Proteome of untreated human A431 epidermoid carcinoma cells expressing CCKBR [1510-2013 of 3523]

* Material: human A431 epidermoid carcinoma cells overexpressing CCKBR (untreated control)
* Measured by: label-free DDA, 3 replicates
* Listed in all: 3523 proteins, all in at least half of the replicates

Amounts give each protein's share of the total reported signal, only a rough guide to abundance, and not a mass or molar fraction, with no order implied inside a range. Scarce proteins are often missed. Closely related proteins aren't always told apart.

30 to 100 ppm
Symbol	Description
AARS2	Alanine--tRNA ligase, mitochondrial
AASDHPPT	L-aminoadipate-semialdehyde dehydrogenase-phosphopantetheinyl transferase
ABCD3	ATP-binding cassette sub-family D member 3
ABCF3	ATP-binding cassette sub-family F member 3
ABHD14B	Putative protein-lysine deacylase ABHD14B
ACAT2	Acetyl-CoA acetyltransferase, cytosolic
ACOX1	Peroxisomal acyl-coenzyme A oxidase 1
ACYP1	Acylphosphatase-1
ADD1	Alpha-adducin
ADI1	Acireductone dioxygenase
ADISSP	Adipose-secreted signaling protein
ADNP	Activity-dependent neuroprotector homeobox protein
ADPRS	ADP-ribosylhydrolase ARH3
AFDN	Afadin
AGPS	Alkyldihydroxyacetonephosphate synthase, peroxisomal
AKAP8L	A-kinase anchor protein 8-like
AKR1C1	Aldo-keto reductase family 1 member C1
ALDH16A1	Aldehyde dehydrogenase family 16 member A1
ANKHD1	Ankyrin repeat and KH domain-containing protein 1
ANP32E	Acidic leucine-rich nuclear phosphoprotein 32 family member E
AP1M2	AP-1 complex subunit mu-2
AP2A2	AP-2 complex subunit alpha-2
AP3B1	AP-3 complex subunit beta-1
AP3D1	AP-3 complex subunit delta-1
APMAP	Adipocyte plasma membrane-associated protein
APOBEC3B	DNA dC->dU-editing enzyme APOBEC-3B
ARFGAP2	ADP-ribosylation factor GTPase-activating protein 2
ARFGEF2	Brefeldin A-inhibited guanine nucleotide-exchange protein 2
ARFIP1	Arfaptin-1
ARFIP2	Arfaptin-2
ARIH1	E3 ubiquitin-protein ligase ARIH1
ARPC5L	Actin-related protein 2/3 complex subunit 5-like protein
ARPP19	cAMP-regulated phosphoprotein 19
ASF1B	Histone chaperone ASF1B
ASMTL	Probable bifunctional dTTP/UTP pyrophosphatase/methyltransferase protein
ATAD2	ATPase family AAA domain-containing protein 2
ATOX1	Copper transport protein ATOX1
ATP5IF1	ATPase inhibitor, mitochondrial
ATP5MG	ATP synthase F(0) complex subunit g, mitochondrial
ATP6V0D1	V-type proton ATPase subunit d 1
ATP6V1E1	V-type proton ATPase subunit E 1
ATXN2	Ataxin-2
BAIAP2L1	BAR/IMD domain-containing adapter protein 2-like 1
BAX	Apoptosis regulator BAX
BCAM	Basal cell adhesion molecule
BIN1	Myc box-dependent-interacting protein 1
BOD1L1	Biorientation of chromosomes in cell division protein 1-like 1
BPNT1	3'(2'),5'-bisphosphate nucleotidase 1
BUD31	Protein BUD31 homolog
CALD1	Caldesmon
CARM1	Histone-arginine methyltransferase CARM1
CBFB	Core-binding factor subunit beta
CBR3	Carbonyl reductase [NADPH] 3
CBX1	Chromobox protein homolog 1
CC2D1A	Coiled-coil and C2 domain-containing protein 1A
CCDC86	Coiled-coil domain-containing protein 86
CCN1	CCN family member 1
CD109	CD109 antigen
CD9	CD9 antigen
CDC123	Translation initiation factor eIF2 assembly protein
CGAS	Cyclic GMP-AMP synthase
CHCHD3	MICOS complex subunit MIC19
CHCHD6	MICOS complex subunit MIC25
CHLSN	Protein cholesin
CHMP5	Charged multivesicular body protein 5
CHTOP	Chromatin target of PRMT1 protein
CIAO2B	Cytosolic iron-sulfur assembly component 2B
CIP2A	Protein CIP2A
CIRBP	Cold-inducible RNA-binding protein
CLPX	ATP-dependent clpX-like chaperone, mitochondrial
CMBL	Carboxymethylenebutenolidase homolog
CNP	2',3'-cyclic-nucleotide 3'-phosphodiesterase
COA7	Cytochrome c oxidase assembly factor 7
COLGALT1	Procollagen galactosyltransferase 1
COPS8	COP9 signalosome complex subunit 8
COQ9	Ubiquinone biosynthesis protein COQ9, mitochondrial
COX6C	Cytochrome c oxidase subunit 6C
CRIP2	Cysteine-rich protein 2
CSK	Tyrosine-protein kinase CSK
CSNK1A1	Casein kinase I isoform alpha
CSRP1	Cysteine and glycine-rich protein 1
CTBP1	C-terminal-binding protein 1
CTH	Cystathionine gamma-lyase
CTR9	RNA polymerase-associated protein CTR9 homolog
CTSB	Cathepsin B
CUL2	Cullin-2
CUTA	Protein CutA
CYFIP1	Cytoplasmic FMR1-interacting protein 1
CZIB	CXXC motif containing zinc binding protein
DARS2	Aspartate--tRNA ligase, mitochondrial
DBNL	Drebrin-like protein
DBR1	Lariat debranching enzyme
DCPS	m7GpppX diphosphatase
DCUN1D1	DCN1-like protein 1
DDX47	Probable ATP-dependent RNA helicase DDX47
DDX54	ATP-dependent RNA helicase DDX54
DERA	Deoxyribose-phosphate aldolase
DNAAF5	Dynein axonemal assembly factor 5
DNAH11	Dynein axonemal heavy chain 11
DNAJA3	DnaJ homolog subfamily A member 3, mitochondrial
DNPEP	Aspartyl aminopeptidase
DOCK7	Dedicator of cytokinesis protein 7
DPH5	Diphthine methyl ester synthase
DPYSL2	Dihydropyrimidinase-related protein 2
DR1	Protein Dr1
DRG2	Developmentally-regulated GTP-binding protein 2
DTX3L	E3 ubiquitin-protein ligase DTX3L
DYNC1LI1	Cytoplasmic dynein 1 light intermediate chain 1
DYNLL2	Dynein light chain 2, cytoplasmic
EBP	3-beta-hydroxysteroid-Delta(8),Delta(7)-isomerase
EDC3	Enhancer of mRNA-decapping protein 3
EIF2B1	Translation initiation factor eIF2B subunit alpha
EIF2B3	Translation initiation factor eIF2B subunit gamma
EIF2B5	Translation initiation factor eIF2B subunit epsilon
EIF4EBP1	Eukaryotic translation initiation factor 4E-binding protein 1
ELAC2	Zinc phosphodiesterase ELAC protein 2
EMD	Emerin
ENAH	Protein enabled homolog
ENSA	Alpha-endosulfine
ENY2	Transcription and mRNA export factor ENY2
EPCAM	Epithelial cell adhesion molecule
ERC1	ELKS/Rab6-interacting/CAST family member 1
ERLIN2	Erlin-2
ESF1	ESF1 homolog
ESRP1	Epithelial splicing regulatory protein 1
ESYT1	Extended synaptotagmin-1
EXOSC2	Exosome complex component RRP4
EXOSC3	Exosome complex component RRP40
EXOSC4	Exosome complex component RRP41
EXOSC6	Exosome complex component MTR3
EXOSC7	Exosome complex component RRP42
F3	Tissue factor
FAF1	FAS-associated factor 1
FAH	Fumarylacetoacetase
FAM114A1	Protein NOXP20
FAM136A	Protein FAM136A
FAM162A	Protein FAM162A
FAM91A1	Protein FAM91A1
FAM98A	Protein FAM98A
FKBP2	Peptidyl-prolyl cis-trans isomerase FKBP2
FMR1	Fragile X messenger ribonucleoprotein 1
FOXK1	Forkhead box protein K1
FTH1	Ferritin heavy chain
GATAD2B	Transcriptional repressor p66-beta
GCA	Grancalcin
GCLC	Glutamate--cysteine ligase catalytic subunit
GCSH	Glycine cleavage system H protein, mitochondrial
GGH	Gamma-glutamyl hydrolase
GIGYF2	GRB10-interacting GYF protein 2
GLMN	Glomulin
GNG12	Guanine nucleotide-binding protein G(I)/G(S)/G(O) subunit gamma-12
GNL2	Nucleolar GTP-binding protein 2
GNPNAT1	Glucosamine 6-phosphate N-acetyltransferase
GPS1	COP9 signalosome complex subunit 1
GRB2	Growth factor receptor-bound protein 2
GRSF1	G-rich sequence factor 1
GSDMD	Gasdermin-D
GSK3B	Glycogen synthase kinase-3 beta
GSTK1	Glutathione S-transferase kappa 1
GTF2B	Transcription initiation factor IIB
GTF2F1	General transcription factor IIF subunit 1
GYS1	Glycogen [starch] synthase, muscle
H1-10	Histone H1.10
H1-5	Histone H1.5
HBS1L	HBS1-like protein
HCCS	Holocytochrome c-type synthase
HEATR1	HEAT repeat-containing protein 1
HEBP2	Heme-binding protein 2
HERC4	Probable E3 ubiquitin-protein ligase HERC4
HEXIM1	Protein HEXIM1
HGS	Hepatocyte growth factor-regulated tyrosine kinase substrate
HMCES	Abasic site processing protein HMCES
HMMR	Hyaluronan mediated motility receptor
HNRNPLL	Heterogeneous nuclear ribonucleoprotein L-like
HSBP1	Heat shock factor-binding protein 1
HSPBP1	Hsp70-binding protein 1
HTATIP2	Protein HTATIP2
IFIT1	Antiviral innate immune response effector IFIT1
IK	Protein Red
IKBIP	Inhibitor of nuclear factor kappa-B kinase-interacting protein
ILK	Scaffold protein ILK
ILKAP	Integrin-linked kinase-associated serine/threonine phosphatase 2C
IMPA1	Inositol monophosphatase 1
IRF3	Interferon regulatory factor 3
IST1	IST1 homolog
ITCH	E3 ubiquitin-protein ligase Itchy homolog
ITGA2	Integrin alpha-2
ITPR3	Inositol 1,4,5-trisphosphate-gated calcium channel ITPR3
IVD	Isovaleryl-CoA dehydrogenase, mitochondrial
JUNB	Transcription factor JunB
KCTD12	BTB/POZ domain-containing protein KCTD12
KIF11	Kinesin-like protein KIF11
KLC1	Kinesin light chain 1
KRR1	KRR1 small subunit processome component homolog
KRT14	Keratin, type I cytoskeletal 14
KTN1	Kinectin
LAMB1	Laminin subunit beta-1
LAMP2	Lysosome-associated membrane glycoprotein 2
LAMTOR5	Ragulator complex protein LAMTOR5
LAS1L	Ribosomal biogenesis protein LAS1L
LETM1	Mitochondrial proton/calcium exchanger protein
LHPP	Phospholysine phosphohistidine inorganic pyrophosphate phosphatase
LLPH	Protein LLP homolog
LMAN1	Protein ERGIC-53
LMAN2	Vesicular integral-membrane protein VIP36
LSG1	Large subunit GTPase 1 homolog
LSM14A	Protein LSM14 homolog A
LSM2	U6 snRNA-associated Sm-like protein LSm2
LSM3	U6 snRNA-associated Sm-like protein LSm3
LSM6	U6 snRNA-associated Sm-like protein LSm6
LSM8	U6 snRNA-associated Sm-like protein LSm8
LTV1	Protein LTV1 homolog
LUZP1	Leucine zipper protein 1
LY6D	Lymphocyte antigen 6D
LYPLA2	Acyl-protein thioesterase 2
LZTFL1	Leucine zipper transcription factor-like protein 1
MACROD1	ADP-ribose glycohydrolase MACROD1
MAD2L1	Mitotic spindle assembly checkpoint protein MAD2A
MANF	Mesencephalic astrocyte-derived neurotrophic factor
MAP2K3	Dual specificity mitogen-activated protein kinase kinase 3
MCCC1	Methylcrotonoyl-CoA carboxylase subunit alpha, mitochondrial
MCFD2	Multiple coagulation factor deficiency protein 2
MDC1	Mediator of DNA damage checkpoint protein 1
MEAK7	MTOR-associated protein MEAK7
MED15	Mediator of RNA polymerase II transcription subunit 15
MEPCE	7SK snRNA methylphosphate capping enzyme
MFAP1	Microfibrillar-associated protein 1
MMAB	Corrinoid adenosyltransferase MMAB
MMS19	MMS19 nucleotide excision repair protein homolog
MORF4L2	Mortality factor 4-like protein 2
MPHOSPH10	U3 small nucleolar ribonucleoprotein protein MPP10
MPI	Mannose-6-phosphate isomerase
MRE11	Double-strand break repair protein MRE11
MRPL11	Large ribosomal subunit protein uL11m
MRPL15	Large ribosomal subunit protein uL15m
MRPL19	Large ribosomal subunit protein bL19m
MRPL3	Large ribosomal subunit protein uL3m
MRPL38	Large ribosomal subunit protein mL38
MRPL44	Large ribosomal subunit protein mL44
MRPL45	Large ribosomal subunit protein mL45
MRPL49	Large ribosomal subunit protein mL49
MRPL50	Large ribosomal subunit protein mL50
MRPS2	Small ribosomal subunit protein uS2m
MRPS23	Small ribosomal subunit protein mS23
MRPS27	Small ribosomal subunit protein mS27
MRPS31	Small ribosomal subunit protein mS31
MRPS35	Small ribosomal subunit protein mS35
MRPS5	Small ribosomal subunit protein uS5m
MRPS6	Small ribosomal subunit protein bS6m
MRPS7	Small ribosomal subunit protein uS7m
MRPS9	Small ribosomal subunit protein uS9m
MYCBP	c-Myc-binding protein
MYO18A	Unconventional myosin-XVIIIa
MYO1E	Unconventional myosin-Ie
NAE1	NEDD8-activating enzyme E1 regulatory subunit
NDUFA10	NADH dehydrogenase [ubiquinone] 1 alpha subcomplex subunit 10, mitochondrial
NDUFA12	NADH dehydrogenase [ubiquinone] 1 alpha subcomplex subunit 12
NDUFA5	NADH dehydrogenase [ubiquinone] 1 alpha subcomplex subunit 5
NDUFS5	NADH dehydrogenase [ubiquinone] iron-sulfur protein 5
NDUFS8	NADH dehydrogenase [ubiquinone] iron-sulfur protein 8, mitochondrial
NDUFV2	NADH dehydrogenase [ubiquinone] flavoprotein 2, mitochondrial
NEDD8	Ubiquitin-like protein NEDD8
NEK9	Serine/threonine-protein kinase Nek9
NFS1	Cysteine desulfurase
NFU1	NFU1 iron-sulfur cluster scaffold homolog, mitochondrial
NHLRC2	NHL repeat-containing protein 2
NHP2	H/ACA ribonucleoprotein complex subunit 2
NIP7	60S ribosome subunit biogenesis protein NIP7 homolog
NIPSNAP1	Protein NipSnap homolog 1
NKRF	NF-kappa-B-repressing factor
NMD3	60S ribosomal export protein NMD3
NOC4L	Nucleolar complex protein 4 homolog
NOP16	Nucleolar protein 16
NOP53	Ribosome biogenesis protein NOP53
NQO2	Ribosyldihydronicotinamide dehydrogenase [quinone]
NRBP1	Nuclear receptor-binding protein
NRDC	Nardilysin
NSA2	Ribosome biogenesis protein NSA2 homolog
NSDHL	Sterol-4-alpha-carboxylate 3-dehydrogenase, decarboxylating
NSF	Vesicle-fusing ATPase
NT5C2	Cytosolic purine 5'-nucleotidase
NUBP1	Cytosolic Fe-S cluster assembly factor NUBP1
NUBP2	Cytosolic Fe-S cluster assembly factor NUBP2
NUCB2	Nucleobindin-2
NUCKS1	Nuclear ubiquitous casein and cyclin-dependent kinase substrate 1
NUDCD2	NudC domain-containing protein 2
NUDT2	Bis(5'-nucleosyl)-tetraphosphatase [asymmetrical]
NUP133	Nuclear pore complex protein Nup133
NUP160	Nuclear pore complex protein Nup160
NUP43	Nucleoporin Nup43
NUP85	Nuclear pore complex protein Nup85
NXF1	Nuclear RNA export factor 1
OCIAD2	OCIA domain-containing protein 2
OGT	UDP-N-acetylglucosamine--peptide N-acetylglucosaminyltransferase 110 kDa subunit
OSTF1	Osteoclast-stimulating factor 1
PAF1	RNA polymerase II-associated factor 1 homolog
PAIP2	Polyadenylate-binding protein-interacting protein 2
PALM2AKAP2	PALM2-AKAP2 fusion protein
PAPOLA	Poly(A) polymerase alpha
PCYOX1	Prenylcysteine oxidase 1
PCYT1A	Choline-phosphate cytidylyltransferase A
PDCD11	Protein RRP5 homolog
PDCL3	Phosducin-like protein 3
PDP1	[Pyruvate dehydrogenase [acetyl-transferring]]-phosphatase 1, mitochondrial
PDRG1	p53 and DNA damage-regulated protein 1
PDS5A	Sister chromatid cohesion protein PDS5 homolog A
PDXK	Pyridoxal kinase
PEA15	Astrocytic phosphoprotein PEA-15
PEF1	Peflin
PFDN1	Prefoldin subunit 1
PGP	Glycerol-3-phosphate phosphatase
PGRMC1	Membrane-associated progesterone receptor component 1
PHLDA1	Pleckstrin homology-like domain family A member 1
PHLDA2	Pleckstrin homology-like domain family A member 2
PIN1	Peptidyl-prolyl cis-trans isomerase NIMA-interacting 1
PIN4	Peptidyl-prolyl cis-trans isomerase NIMA-interacting 4
PLCB3	1-phosphatidylinositol 4,5-bisphosphate phosphodiesterase beta-3
PLOD3	Multifunctional procollagen lysine hydroxylase and glycosyltransferase LH3
PLPBP	Pyridoxal phosphate homeostasis protein
PLXNB2	Plexin-B2
PM20D2	Xaa-Arg dipeptidase
PNPO	Pyridoxine-5'-phosphate oxidase
POFUT1	GDP-fucose protein O-fucosyltransferase 1
POLA1	DNA polymerase alpha catalytic subunit
POLA2	DNA polymerase alpha subunit B
POLD1	DNA polymerase delta catalytic subunit
POLD2	DNA polymerase delta subunit 2
POLDIP3	Polymerase delta-interacting protein 3
POLE3	DNA polymerase epsilon subunit 3
POLR1D	DNA-directed RNA polymerases I and III subunit RPAC2
POLR2A	DNA-directed RNA polymerase II subunit RPB1
POLR2C	DNA-directed RNA polymerase II subunit RPB3
POLR2H	DNA-directed RNA polymerases I, II, and III subunit RPABC3
POR	NADPH--cytochrome P450 reductase
PPCS	Phosphopantothenate--cysteine ligase
PPFIBP1	Liprin-beta-1
PPIE	Peptidyl-prolyl cis-trans isomerase E
PPIF	Peptidyl-prolyl cis-trans isomerase F, mitochondrial
PPP1CC	Serine/threonine-protein phosphatase PP1-gamma catalytic subunit
PPP1R12A	Protein phosphatase 1 regulatory subunit 12A
PPP1R18	Phostensin
PPP4R2	Serine/threonine-protein phosphatase 4 regulatory subunit 2
PPP4R3A	Serine/threonine-protein phosphatase 4 regulatory subunit 3A
PPP6C	Serine/threonine-protein phosphatase 6 catalytic subunit
PQBP1	Polyglutamine-binding protein 1
PRKAA1	5'-AMP-activated protein kinase catalytic subunit alpha-1
PRKAR2A	cAMP-dependent protein kinase type II-alpha regulatory subunit
PRKCI	Protein kinase C iota type
PRMT3	Protein arginine N-methyltransferase 3
PROSER2	Proline and serine-rich protein 2
PRPF31	U4/U6 small nuclear ribonucleoprotein Prp31
PRPF6	Pre-mRNA-processing factor 6
PRPSAP2	Phosphoribosyl pyrophosphate synthase-associated protein 2
PSMB9	Proteasome subunit beta type-9
PSME3IP1	PSME3-interacting protein
PSMG2	Proteasome assembly chaperone 2
PTGES2	Prostaglandin E synthase 2
PTGFRN	Prostaglandin F2 receptor negative regulator
PTGR2	Prostaglandin reductase 2
PTGS1	Prostaglandin G/H synthase 1
PTK7	Inactive tyrosine-protein kinase 7
PTPN1	Tyrosine-protein phosphatase non-receptor type 1
PTRHD1	Putative peptidyl-tRNA hydrolase PTRHD1
PURB	Transcriptional regulator protein Pur-beta
PWP1	Periodic tryptophan protein 1 homolog
PYCR1	Pyrroline-5-carboxylate reductase 1, mitochondrial
PYCR3	Pyrroline-5-carboxylate reductase 3
RAB21	Ras-related protein Rab-21
RAC2	Ras-related C3 botulinum toxin substrate 2
RANBP3	Ran-binding protein 3
RBM17	Splicing factor 45
RBM26	RNA-binding protein 26
RBM3	RNA-binding protein 3
RCL1	RNA 3'-terminal phosphate cyclase-like protein
RELA	Transcription factor p65
RGS10	Regulator of G-protein signaling 10
RIOX2	Ribosomal oxygenase 2
RMDN1	Regulator of microtubule dynamics protein 1
RNF126	E3 ubiquitin-protein ligase RNF126
ROCK2	Rho-associated protein kinase 2
RPA3	Replication protein A 14 kDa subunit
RPE/RPEL1	Ribulose-phosphate 3-epimerase
RPF2	Ribosome production factor 2 homolog
RPIA	Ribose-5-phosphate isomerase
RPL22L1	Ribosomal protein eL22-like
RPL39P5/RPL39	Putative ribosomal protein eL39-like 5
RPP30	Ribonuclease P protein subunit p30
RRP1B	Ribosomal RNA processing protein 1 homolog B
RSU1	Ras suppressor protein 1
RTCA	RNA 3'-terminal phosphate cyclase
RUFY1	RUN and FYVE domain-containing protein 1
SARS2	Serine--tRNA ligase, mitochondrial
SART1	U4/U6.U5 tri-snRNP-associated protein 1
SCAF4	SR-related and CTD-associated factor 4
SCRIB	Protein scribble homolog
SDCBP	Syntenin-1
SDF2L1	Stromal cell-derived factor 2-like protein 1
SDF4	45 kDa calcium-binding protein
SEC16A	Protein transport protein Sec16A
SEC22B	Vesicle-trafficking protein SEC22b
SEC24C	Protein transport protein Sec24C
SEC61B	Protein transport protein Sec61 subunit beta
SEH1L	Nucleoporin SEH1
SEPTIN10	Septin-10
SEPTIN8	Septin-8
SF3B4	Splicing factor 3B subunit 4
SF3B6	Splicing factor 3B subunit 6
SH3GL1	Endophilin-A2
SLC25A1	Tricarboxylate transport protein, mitochondrial
SLC4A1AP	Kanadaptin
SMAP	Small acidic protein
SMARCA4	SWI/SNF-related matrix-associated actin-dependent regulator of chromatin subfamily A member 4
SMNDC1	Survival of motor neuron-related-splicing factor 30
SNRPB2	U2 small nuclear ribonucleoprotein B''
SNRPG/SNRPGP15	Small nuclear ribonucleoprotein G
SNX6	Sorting nexin-6
SNX9	Sorting nexin-9
SQOR	Sulfide:quinone oxidoreductase, mitochondrial
SRSF4	Serine/arginine-rich splicing factor 4
SSR4	Translocon-associated protein subunit delta
STAG2	Cohesin subunit SA-2
STAT3	Signal transducer and activator of transcription 3
STK3	Serine/threonine-protein kinase 3
STRBP	Spermatid perinuclear RNA-binding protein
STUB1	E3 ubiquitin-protein ligase CHIP
STX4	Syntaxin-4
SUCLA2	Succinate--CoA ligase [ADP-forming] subunit beta, mitochondrial
SUMO1	Small ubiquitin-related modifier 1
SUPT6H	Transcription elongation factor SPT6
SURF4	Surfeit locus protein 4
SWAP70	Switch-associated protein 70
SYDE2	Rho GTPase-activating protein SYDE2
SYMPK	Symplekin
SYNJ2BP	Synaptojanin-2-binding protein
TAX1BP3	Tax1-binding protein 3
TBC1D23	TBC1 domain family member 23
TBCB	Tubulin-folding cofactor B
TBCD	Tubulin-specific chaperone D
TBL3	Transducin beta-like protein 3
TBRG4	FAST kinase domain-containing protein 4
TECR	Very-long-chain enoyl-CoA reductase
TEX10	Testis-expressed protein 10
THOC1	THO complex subunit 1
THOC2	THO complex subunit 2
THOC5	THO complex subunit 5
THOC6	THO complex subunit 6
TIGAR	Fructose-2,6-bisphosphatase TIGAR
TIMM50	Mitochondrial import inner membrane translocase subunit TIM50
TJAP1	Tight junction-associated protein 1
TKFC	Triokinase/FMN cyclase
TMED2	Transmembrane emp24 domain-containing protein 2
TMEM263	Transmembrane protein 263
TNFAIP8	Tumor necrosis factor alpha-induced protein 8
TP53	Cellular tumor antigen p53
TP53BP1	TP53-binding protein 1
TPD52L1	Tumor protein D53
TRAPPC6B	Trafficking protein particle complex subunit 6B
TRIM33	E3 ubiquitin-protein ligase TRIM33
TRIR	Telomerase RNA component interacting RNase
TRMT1	tRNA (guanine(26)-N(2))-dimethyltransferase
TRMT112	Multifunctional methyltransferase subunit TRM112-like protein
TRMT6	tRNA (adenine(58)-N(1))-methyltransferase non-catalytic subunit TRM6
TRNT1	CCA tRNA nucleotidyltransferase 1, mitochondrial
TSFM	Elongation factor Ts, mitochondrial
TSG101	Tumor susceptibility gene 101 protein
TSNAX	Translin-associated protein X
TTC4	Tetratricopeptide repeat protein 4
TWF1	Twinfilin-1
TXLNG	Gamma-taxilin
TXN2	Thioredoxin, mitochondrial
TXNDC9	Thioredoxin domain-containing protein 9
TXNRD2	Thioredoxin reductase 2, mitochondrial
UACA	Uveal autoantigen with coiled-coil domains and ankyrin repeats
UAP1	UDP-N-acetylhexosamine pyrophosphorylase
UBA5	Ubiquitin-like modifier-activating enzyme 5
UBE2C	Ubiquitin-conjugating enzyme E2 C
UBFD1	Ubiquitin domain-containing protein UBFD1
UBLCP1	Ubiquitin-like domain-containing CTD phosphatase 1
UBQLN2	Ubiquilin-2
UBR5	E3 ubiquitin-protein ligase UBR5
UCK2	Uridine-cytidine kinase 2
UFM1	Ubiquitin-fold modifier 1
UNG	Uracil-DNA glycosylase
UPP1	Uridine phosphorylase 1
UROD	Uroporphyrinogen decarboxylase
UTP4	U3 small nucleolar RNA-associated protein 4 homolog
VAPB	Vesicle-associated membrane protein-associated protein B/C
VPS28	Vacuolar protein sorting-associated protein 28 homolog
VRK1	Serine/threonine-protein kinase VRK1
WARS2	Tryptophan--tRNA ligase, mitochondrial
WDR3	WD repeat-containing protein 3
WDR33	pre-mRNA 3' end processing protein WDR33
WDR36	WD repeat-containing protein 36
WDR5	WD repeat-containing protein 5
WDR74	WD repeat-containing protein 74
XPO7	Exportin-7
YAP1	Transcriptional coactivator YAP1
YTHDF2	YTH domain-containing family protein 2
ZC3H15	Zinc finger CCCH domain-containing protein 15
ZC3H18	Zinc finger CCCH domain-containing protein 18
ZC3H4	Zinc finger CCCH domain-containing protein 4
ZNF185	Zinc finger protein 185
ZNF638	Zinc finger protein 638
ZNRD2	Protein ZNRD2